**Plasma metabolites in people with diabetic kidney disease who later progressed (positive-ion LC-MS)**

Baseline blood plasma from people with diabetes whose chronic kidney disease subsequently progressed was analysed by reversed-phase liquid chromatography–mass spectrometry in positive ionization mode. The cohort contains only progressors, so these data describe what their plasma contains rather than how it differs from other patients.

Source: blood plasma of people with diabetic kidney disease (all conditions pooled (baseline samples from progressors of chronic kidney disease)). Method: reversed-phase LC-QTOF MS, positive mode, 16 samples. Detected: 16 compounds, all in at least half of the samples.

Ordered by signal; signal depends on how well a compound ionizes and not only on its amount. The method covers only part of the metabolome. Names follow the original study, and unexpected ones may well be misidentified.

  Tryptophan
  Carnitine
  Valine
  Tyrosine
  Creatine
  Proline
  Methionine
  Hippuric acid
  Uric acid
  Kynurenine
  3-Dehydroxycarnitine
  Pantothenic acid
  Acetylcarnitine
  Cortisone
  Retinoic acid
  4-Quinolinecarboxylic acid

Amino acids lead the list, with isoleucine, valine, tryptophan, tyrosine, proline and methionine all ranked highly. Carnitine, a carrier of fatty acids into mitochondria, and its ester acetylcarnitine are detected alongside creatine. Kynurenine, the first major product of tryptophan breakdown, is also present; it tends to build up in plasma as kidney function declines.